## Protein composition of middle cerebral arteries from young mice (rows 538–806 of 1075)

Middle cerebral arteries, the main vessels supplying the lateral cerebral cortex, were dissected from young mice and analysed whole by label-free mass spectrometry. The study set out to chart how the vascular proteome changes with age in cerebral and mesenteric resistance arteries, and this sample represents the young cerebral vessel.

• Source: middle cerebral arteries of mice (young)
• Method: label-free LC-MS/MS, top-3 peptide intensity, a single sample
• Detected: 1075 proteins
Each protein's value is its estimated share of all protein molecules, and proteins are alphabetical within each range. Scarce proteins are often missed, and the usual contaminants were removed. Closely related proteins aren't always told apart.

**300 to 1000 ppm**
• Acot9 – Acyl-coenzyme A thioesterase 9, mitochondrial [Q9R0X4]
• Aldh6a1 – Methylmalonate-semialdehyde/malonate-semialdehyde dehydrogenase [acylating], mitochondrial [Q9EQ20]
• Ap2a1 – AP-2 complex subunit alpha-1 [P17426]
• Apoa4 – Apolipoprotein A-IV [P06728]
• Apoh – Beta-2-glycoprotein 1 [Q01339]
• Arf1 – ADP-ribosylation factor 1 [P84078]
• Arf3 – ADP-ribosylation factor 3 [P61205]
• Asah1 – Acid ceramidase [Q9WV54]
• Aspn – Asporin [Q99MQ4]
• Atic – Bifunctional purine biosynthesis protein ATIC [Q9CWJ9]
• Atp2a3 – Sarcoplasmic/endoplasmic reticulum calcium ATPase 3 [Q64518]
• Atp5me – ATP synthase F(0) complex subunit e, mitochondrial [Q06185]
• Camk2g – Calcium/calmodulin-dependent protein kinase type II subunit gamma [Q923T9]
• Capzb – F-actin-capping protein subunit beta [P47757]
• Cct4 – T-complex protein 1 subunit delta [P80315]
• Cct6a – T-complex protein 1 subunit zeta [P80317]
• Ces1c – Carboxylesterase 1C [P23953]
• Cndp2 – Cytosolic non-specific dipeptidase [Q9D1A2]
• Copa – Coatomer subunit alpha [Q8CIE6]
• Coro1b – Coronin-1B [Q9WUM3]
• Cox17 – Cytochrome c oxidase copper chaperone [P56394]
• Ctnnb1 – Catenin beta-1 [Q02248]
• Cttn – Src substrate cortactin [Q60598]
• Cyb5a – Cytochrome b5 [P56395]
• Dag1 – Dystroglycan 1 [Q62165]
• Dhx9 – ATP-dependent RNA helicase A [O70133]
• Dtna – Dystrobrevin alpha [Q9D2N4]
• Erlin2 – Erlin-2 [Q8BFZ9]
• Esd – S-formylglutathione hydrolase [Q9R0P3]
• Etfb – Electron transfer flavoprotein subunit beta [Q9DCW4]
• Ezr – Ezrin [P26040]
• Fgb – Fibrinogen beta chain [Q8K0E8]
• Fhl5 – Four and a half LIM domains protein 5 [Q9WTX7]
• Flnc – Filamin-C [Q8VHX6]
• Ftl1 – Ferritin light chain 1 [P29391]
• G6pdx – Glucose-6-phosphate 1-dehydrogenase X [Q00612]
• Hibch – 3-hydroxyisobutyryl-CoA hydrolase, mitochondrial [Q8QZS1]
• Hnrnpa3 – Heterogeneous nuclear ribonucleoprotein A3 [Q8BG05]
• Hnrnpd – Heterogeneous nuclear ribonucleoprotein D0 [Q60668]
• Hnrnpl – Heterogeneous nuclear ribonucleoprotein L [Q8R081]
• Hnrnpu – Heterogeneous nuclear ribonucleoprotein U [Q8VEK3]
• Isyna1 – Inositol-3-phosphate synthase 1 [Q9JHU9]
• Itga8 – Integrin alpha-8 [A2ARA8]
• Lamp1 – Lysosome-associated membrane glycoprotein 1 [P11438]
• Lap3 – Cytosol aminopeptidase [Q9CPY7]
• Ldhb – L-lactate dehydrogenase B chain [P16125]
• Lrp1 – Prolow-density lipoprotein receptor-related protein 1 [Q91ZX7]
• Lta4h – Leukotriene A-4 hydrolase [P24527]
• Mtco2 – Cytochrome c oxidase subunit 2 [P00405]
• Myo1d – Unconventional myosin-Id [Q5SYD0]
• Ndrg2 – Protein NDRG2 [Q9QYG0]
• Ndufa4 – Cytochrome c oxidase subunit NDUFA4 [Q62425]
• Niban1 – Protein Niban 1 [Q3UW53]
• Nme1 – Nucleoside diphosphate kinase A [P15532]
• Ntn4 – Netrin-4 [Q9JI33]
• Otub1 – Ubiquitin thioesterase OTUB1 [Q7TQI3]
• P2rx1 – P2X purinoceptor 1 [P51576]
• Pea15 – Astrocytic phosphoprotein PEA-15 [Q62048]
• Pitpna – Phosphatidylinositol transfer protein alpha isoform [P53810]
• Plg – Plasminogen [P20918]
• Plin4 – Perilipin-4 [O88492]
• Postn – Periostin [Q62009]
• Ppp1cb – Serine/threonine-protein phosphatase PP1-beta catalytic subunit [P62141]
• Psma2 – Proteasome subunit alpha type-2 [P49722]
• Psmb1 – Proteasome subunit beta type-1 [O09061]
• Psmb3 – Proteasome subunit beta type-3 [Q9R1P1]
• Psmd2 – 26S proteasome non-ATPase regulatory subunit 2 [Q8VDM4]
• Rab7a – Ras-related protein Rab-7a [P51150]
• Rac1 – Ras-related C3 botulinum toxin substrate 1 [P63001]
• Rock1 – Rho-associated protein kinase 1 [P70335]
• Rpl11 – Large ribosomal subunit protein uL5 [Q9CXW4]
• Rpl3 – Large ribosomal subunit protein uL3 [P27659]
• Sdcbp – Syntenin-1 [O08992]
• Sdhb – Succinate dehydrogenase [ubiquinone] iron-sulfur subunit, mitochondrial [Q9CQA3]
• Selenbp1 – Methanethiol oxidase [P17563]
• Septin11 – Septin-11 [Q8C1B7]
• Serpina1d – Alpha-1-antitrypsin 1-4 [Q00897]
• Slc4a1 – Band 3 anion transport protein [P04919]
• Ssb – Lupus La protein homolog [P32067]
• Sun2 – SUN domain-containing protein 2 [Q8BJS4]
• Tmed2 – Transmembrane emp24 domain-containing protein 2 [Q9R0Q3]
• Tomm22 – Mitochondrial import receptor subunit TOM22 homolog [Q9CPQ3]
• Tor1aip1 – Torsin-1A-interacting protein 1 [Q921T2]
• Tpd52l2 – Tumor protein D54 [Q9CYZ2]
• Tubb2a – Tubulin beta-2A chain [Q7TMM9]
• Txndc5 – Thioredoxin domain-containing protein 5 [Q91W90]
• Ube2d2 – Ubiquitin-conjugating enzyme E2 D2 [P62838]
• Ube2d3 – Ubiquitin-conjugating enzyme E2 D3 [P61079]
• Ube2n – Ubiquitin-conjugating enzyme E2 N [P61089]
• Uchl1 – Ubiquitin carboxyl-terminal hydrolase isozyme L1 [Q9R0P9]
• Uqcrb – Cytochrome b-c1 complex subunit 7 [Q9D855]
• Uqcrc1 – Cytochrome b-c1 complex subunit 1, mitochondrial [Q9CZ13]

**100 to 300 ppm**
• Abhd14b – Putative protein-lysine deacylase ABHD14B [Q8VCR7]
• Acads – Short-chain specific acyl-CoA dehydrogenase, mitochondrial [Q07417]
• Acadvl – Very long-chain specific acyl-CoA dehydrogenase, mitochondrial [P50544]
• Acsl1 – Long-chain-fatty-acid--CoA ligase 1 [P41216]
• Actbl2 – Beta-actin-like protein 2 [Q8BFZ3]
• Adh1 – Alcohol dehydrogenase 1 [P00329]
• Adh5 – Alcohol dehydrogenase class-3 [P28474]
• Akap12 – A-kinase anchor protein 12 [Q9WTQ5]
• Aldh3a2 – Aldehyde dehydrogenase family 3 member A2 [P47740]
• Aldh7a1 – Alpha-aminoadipic semialdehyde dehydrogenase [Q9DBF1]
• Anp32a – Acidic leucine-rich nuclear phosphoprotein 32 family member A [O35381]
• Ap1b1 – AP-1 complex subunit beta-1 [O35643]
• Ap2a2 – AP-2 complex subunit alpha-2 [P17427]
• Api5 – Apoptosis inhibitor 5 [O35841]
• Arhgef7 – Rho guanine nucleotide exchange factor 7 [Q9ES28]
• Atp1a1 – Sodium/potassium-transporting ATPase subunit alpha-1 [Q8VDN2]
• Atp5f1d – ATP synthase F(1) complex subunit delta, mitochondrial [Q9D3D9]
• Atp6v1a – V-type proton ATPase catalytic subunit A [P50516]
• Blvra – Biliverdin reductase A [Q9CY64]
• Blvrb – Flavin reductase (NADPH) [Q923D2]
• Bpgm – Bisphosphoglycerate mutase [P15327]
• C1qbp – Complement component 1 Q subcomponent-binding protein, mitochondrial [O35658]
• C1qtnf5 – Complement C1q tumor necrosis factor-related protein 5 [Q8K479]
• C5 – Complement C5 [P06684]
• Cab39 – Calcium-binding protein 39 [Q06138]
• Capg – Macrophage-capping protein [P24452]
• Capn1 – Calpain-1 catalytic subunit [O35350]
• Capns1 – Calpain small subunit 1 [O88456]
• Cast – Calpastatin [P51125]
• Cdc37 – Hsp90 co-chaperone Cdc37 [Q61081]
• Cmpk1 – UMP-CMP kinase [Q9DBP5]
• Cnn3 – Calponin-3 [Q9DAW9]
• Col15a1 – Collagen alpha-1(XV) chain [O35206]
• Cope – Coatomer subunit epsilon [O89079]
• Copg1 – Coatomer subunit gamma-1 [Q9QZE5]
• Cops3 – COP9 signalosome complex subunit 3 [O88543]
• Cox4i1 – Cytochrome c oxidase subunit 4 isoform 1, mitochondrial [P19783]
• Cpne1 – Copine-1 [Q8C166]
• Crk – Adapter molecule crk [Q64010]
• Csnk2a1 – Casein kinase II subunit alpha [Q60737]
• Cycs – Cytochrome c, somatic [P62897]
• Dbt – Lipoamide acyltransferase component of branched-chain alpha-keto acid dehydrogenase complex, mitochondrial [P53395]
• Dctn1 – Dynactin subunit 1 [O08788]
• Ddost – Dolichyl-diphosphooligosaccharide--protein glycosyltransferase 48 kDa subunit [O54734]
• Decr1 – 2,4-dienoyl-CoA reductase [(3E)-enoyl-CoA-producing], mitochondrial [Q9CQ62]
• Dnaja1 – DnaJ homolog subfamily A member 1 [P63037]
• Dpep1 – Dipeptidase 1 [P31428]
• Dync1li1 – Cytoplasmic dynein 1 light intermediate chain 1 [Q8R1Q8]
• Ech1 – Delta(3,5)-Delta(2,4)-dienoyl-CoA isomerase, mitochondrial [O35459]
• Efhd2 – EF-hand domain-containing protein D2 [Q9D8Y0]
• Ehd1 – EH domain-containing protein 1 [Q9WVK4]
• Eif2s1 – Eukaryotic translation initiation factor 2 subunit 1 [Q6ZWX6]
• Eif3a – Eukaryotic translation initiation factor 3 subunit A [P23116]
• Eif3c – Eukaryotic translation initiation factor 3 subunit C [Q8R1B4]
• Eif3g – Eukaryotic translation initiation factor 3 subunit G [Q9Z1D1]
• Eif3l – Eukaryotic translation initiation factor 3 subunit L [Q8QZY1]
• Emd – Emerin [O08579]
• Eml2 – Echinoderm microtubule-associated protein-like 2 [Q7TNG5]
• Epb41l2 – Band 4.1-like protein 2 [O70318]
• Eprs1 – Bifunctional glutamate/proline--tRNA ligase [Q8CGC7]
• Ethe1 – Persulfide dioxygenase ETHE1, mitochondrial [Q9DCM0]
• Filip1l – Filamin A-interacting protein 1-like [Q6P6L0]
• Flot2 – Flotillin-2 [Q60634]
• Fmo1 – Flavin-containing monooxygenase 1 [P50285]
• Fmo2 – Dimethylaniline monooxygenase [N-oxide-forming] 2 [Q8K2I3]
• Fus – RNA-binding protein FUS [P56959]
• Gart – Trifunctional purine biosynthetic protein adenosine-3 [Q64737]
• Glg1 – Golgi apparatus protein 1 [Q61543]
• Glo1 – Lactoylglutathione lyase [Q9CPU0]
• Gls – Glutaminase kidney isoform, mitochondrial [D3Z7P3]
• Glul – Glutamine synthetase [P15105]
• Gnao1 – Guanine nucleotide-binding protein G(o) subunit alpha [P18872]
• Gnaq – Guanine nucleotide-binding protein G(q) subunit alpha [P21279]
• Gnas – Guanine nucleotide-binding protein G(s) subunit alpha isoforms XLas [Q6R0H7]
• Gnb2 – Guanine nucleotide-binding protein G(I)/G(S)/G(T) subunit beta-2 [P62880]
• Gng12 – Guanine nucleotide-binding protein G(I)/G(S)/G(O) subunit gamma-12 [Q9DAS9]
• Grhpr – Glyoxylate reductase/hydroxypyruvate reductase [Q91Z53]
• Gstt1 – Glutathione S-transferase theta-1 [Q64471]
• Gstz1 – Maleylacetoacetate isomerase [Q9WVL0]
• Hadhb – Trifunctional enzyme subunit beta, mitochondrial [Q99JY0]
• Hdhd2 – Haloacid dehalogenase-like hydrolase domain-containing protein 2 [Q3UGR5]
• Hebp1 – Heme-binding protein 1 [Q9R257]
• Hnrnpa0 – Heterogeneous nuclear ribonucleoprotein A0 [Q9CX86]
• Hnrnpab – Heterogeneous nuclear ribonucleoprotein A/B [Q99020]
• Hspa12a – Heat shock 70 kDa protein 12A [Q8K0U4]
• Idh1 – Isocitrate dehydrogenase [NADP] cytoplasmic [O88844]
• Igkc – Immunoglobulin kappa constant [P01837]
• Ipo5 – Importin-5 [Q8BKC5]
• Irag1 – Inositol 1,4,5-triphosphate receptor associated 1 [Q9WUX5]
• Itga5 – Integrin alpha-5 [P11688]
• Itgav – Integrin alpha-V [P43406]
• Itpr3 – Inositol 1,4,5-trisphosphate-gated calcium channel ITPR3 [P70227]
• Ivd – Isovaleryl-CoA dehydrogenase, mitochondrial [Q9JHI5]
• Jup – Junction plakoglobin [Q02257]
• Lims2 – LIM and senescent cell antigen-like-containing domain protein 2 [Q91XD2]
• Lman1 – Protein ERGIC-53 [Q9D0F3]
• Lmcd1 – LIM and cysteine-rich domains protein 1 [Q8VEE1]
• Lnpep – Leucyl-cystinyl aminopeptidase [Q8C129]
• Lrpprc – Leucine-rich PPR motif-containing protein, mitochondrial [Q6PB66]
• M6pr – Cation-dependent mannose-6-phosphate receptor [P24668]
• Macroh2a2 – Core histone macro-H2A.2 [Q8CCK0]
• Maob – Amine oxidase [flavin-containing] B [Q8BW75]
• Mapk3 – Mitogen-activated protein kinase 3 [Q63844]
• Mapre2 – Microtubule-associated protein RP/EB family member 2 [Q8R001]
• Mgll – Monoglyceride lipase [O35678]
• Mustn1 – Musculoskeletal embryonic nuclear protein 1 [Q99JI1]
• Myadm – Myeloid-associated differentiation marker [O35682]
• Myl12b – Myosin regulatory light chain 12B [Q3THE2]
• Naxd – ATP-dependent (S)-NAD(P)H-hydrate dehydratase [Q9CZ42]
• Naxe – NAD(P)H-hydrate epimerase [Q8K4Z3]
• Nckap1 – Nck-associated protein 1 [P28660]
• Ndufa10 – NADH dehydrogenase [ubiquinone] 1 alpha subcomplex subunit 10, mitochondrial [Q99LC3]
• Ndufs1 – NADH-ubiquinone oxidoreductase 75 kDa subunit, mitochondrial [Q91VD9]
• Ndufs2 – NADH dehydrogenase [ubiquinone] iron-sulfur protein 2, mitochondrial [Q91WD5]
• Ndufs8 – NADH dehydrogenase [ubiquinone] iron-sulfur protein 8, mitochondrial [Q8K3J1]
• Ndufv2 – NADH dehydrogenase [ubiquinone] flavoprotein 2, mitochondrial [Q9D6J6]
• Niban2 – Protein Niban 2 [Q8R1F1]
• Nipsnap2 – Protein NipSnap homolog 2 [O55126]
• Nrip2 – Nuclear receptor-interacting protein 2 [Q9JHR9]
• Nucb1 – Nucleobindin-1 [Q02819]
• Ostf1 – Osteoclast-stimulating factor 1 [Q62422]
• Pabpc1 – Polyadenylate-binding protein 1 [P29341]
• Pafah1b1 – Platelet-activating factor acetylhydrolase IB subunit beta [P63005]
• Paics – Bifunctional phosphoribosylaminoimidazole carboxylase/phosphoribosylaminoimidazole succinocarboxamide synthetase [Q9DCL9]
• Pcbp2 – Poly(rC)-binding protein 2 [Q61990]
• Pcyox1 – Prenylcysteine oxidase 1 [Q9CQF9]
• Pfkl – ATP-dependent 6-phosphofructokinase, liver type [P12382]
• Plpbp – Pyridoxal phosphate homeostasis protein [Q9Z2Y8]
• Pon3 – Serum paraoxonase/lactonase 3 [Q62087]
• Prkar2a – cAMP-dependent protein kinase type II-alpha regulatory subunit [P12367]
• Prkcsh – Glucosidase 2 subunit beta [O08795]
• Psma1 – Proteasome subunit alpha type-1 [Q9R1P4]
• Psma5 – Proteasome subunit alpha type-5 [Q9Z2U1]
• Psma7 – Proteasome subunit alpha type-7 [Q9Z2U0]
• Psmd11 – 26S proteasome non-ATPase regulatory subunit 11 [Q8BG32]
• Psmd3 – 26S proteasome non-ATPase regulatory subunit 3 [P14685]
• Ptpn11 – Tyrosine-protein phosphatase non-receptor type 11 [P35235]
• Qdpr – Dihydropteridine reductase [Q8BVI4]
• Rab18 – Ras-related protein Rab-18 [P35293]
• Rab5c – Ras-related protein Rab-5C [P35278]
• Rack1 – Small ribosomal subunit protein RACK1 [P68040]
• Rbpms – RNA-binding protein with multiple splicing [Q9WVB0]
• Rcn2 – Reticulocalbin-2 [Q8BP92]
• Rock2 – Rho-associated protein kinase 2 [P70336]
• Rpl27a – Large ribosomal subunit protein uL15 [P14115]
• Rpl7a – Large ribosomal subunit protein eL8 [P12970]
• Rpl9 – Large ribosomal subunit protein uL6 [P51410]
• Rps16 – Small ribosomal subunit protein uS9 [P14131]
• Rps2 – Small ribosomal subunit protein uS5 [P25444]
• Rps26 – Small ribosomal subunit protein eS26 [P62855]
• Rtcb – RNA-splicing ligase RtcB homolog [Q99LF4]
• RTRAF – RNA transcription, translation and transport factor protein [Q9CQE8]
• Sacm1l – Phosphatidylinositol-3-phosphatase SAC1 [Q9EP69]
• Septin8 – Septin-8 [Q8CHH9]
• Septin9 – Septin-9 [Q80UG5]
• Slc1a2 – Excitatory amino acid transporter 2 [P43006]
• Snca – Alpha-synuclein [O55042]
• Snd1 – Staphylococcal nuclease domain-containing protein 1 [Q78PY7]
• Snrnp200 – U5 small nuclear ribonucleoprotein 200 kDa helicase [Q6P4T2]
• Sntb2 – Beta-2-syntrophin [Q61235]
• Sord – Sorbitol dehydrogenase [Q64442]
• Stk24 – Serine/threonine-protein kinase 24 [Q99KH8]
• Sucla2 – Succinate--CoA ligase [ADP-forming] subunit beta, mitochondrial [Q9Z2I9]
• Svil – Supervillin [Q8K4L3]
• Syncrip – Heterogeneous nuclear ribonucleoprotein Q [Q7TMK9]
• Tardbp – TAR DNA-binding protein 43 [Q921F2]
• Thbs1 – Thrombospondin-1 [P35441]
• Timp3 – Metalloproteinase inhibitor 3 [P39876]
• Tmed10 – Transmembrane emp24 domain-containing protein 10 [Q9D1D4]
• Tmod3 – Tropomodulin-3 [Q9JHJ0]
• Tmpo – Lamina-associated polypeptide 2, isoforms beta/delta/epsilon/gamma [Q61029]
• Tmx3 – Protein disulfide-isomerase TMX3 [Q8BXZ1]
• Top2b – DNA topoisomerase 2-beta [Q64511]
• Twf1 – Twinfilin-1 [Q91YR1]
• Ube2l3 – Ubiquitin-conjugating enzyme E2 L3 [P68037]
• Ugp2 – UTP--glucose-1-phosphate uridylyltransferase [Q91ZJ5]
• Uqcrfs1 – Cytochrome b-c1 complex subunit Rieske, mitochondrial [Q9CR68]